Title: Caenorhabditis elegans DeHydrogenases, Short chain (dhs-22) [Q9XVS9]

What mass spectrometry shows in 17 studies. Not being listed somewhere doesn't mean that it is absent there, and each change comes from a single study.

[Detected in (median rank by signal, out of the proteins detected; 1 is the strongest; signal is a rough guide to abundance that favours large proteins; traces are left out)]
intestine: #1100 of 2100 (1 study)
whole animal: #1800 of 5500 (2 studies, 1500 to 2200)
young adult: #1900 of 5200 (2 studies, 1700 to 2100)
whole body: #2000 of 5100 (3 studies, 1800 to 2000)
larva: #1800 of 3300 (1 study)
dauer larva: #1800 of 3100 (1 study)
whole organism: #2200 of 4100 (4 studies, 1600 to 2500)
gonad: #1900 of 2700 (1 study)

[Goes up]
adult day 5 vs adult day 1, in single whole adult Caenorhabditis elegans worms: 1.9-fold (n=11)
day 15 vs day 1 of adulthood, wild type, in whole adult C. elegans worms: 1.7-fold (n=4)
tif-1A RNAi vs control RNAi at adult day 12, in whole adult Caenorhabditis elegans worms fed E. coli HT115: 1.6-fold (n=5)

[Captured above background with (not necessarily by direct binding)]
Sip1 pull-down vs pre-immune serum control, at 20 °C, in antiserum co-immunoprecipitations from lysate of mixed-stage Caenorhabditis elegans worms: quantified only in Sip1 20 °C (n=3)
SUTU-7::TurboID pull-down vs SEC-61.B TurboID control, in streptavidin pull-downs of biotinylated proteins from whole L4/young adult Caenorhabditis elegans MP3 strain: 2.5-fold (n=3)
SUTU-7::TurboID pull-down in maco-1 mutant vs SEC-61.B TurboID control, in streptavidin pull-downs of biotinylated proteins from whole L4/young adult Caenorhabditis elegans MP3 strain: 3.1-fold (n=3)

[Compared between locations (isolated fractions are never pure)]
gonad vs intestine, single-worm tissue, in Caenorhabditis elegans: 20-fold lower (n=6)
gonad vs intestine, tissue pooled from five worms, in Caenorhabditis elegans: 13-fold lower (n=4)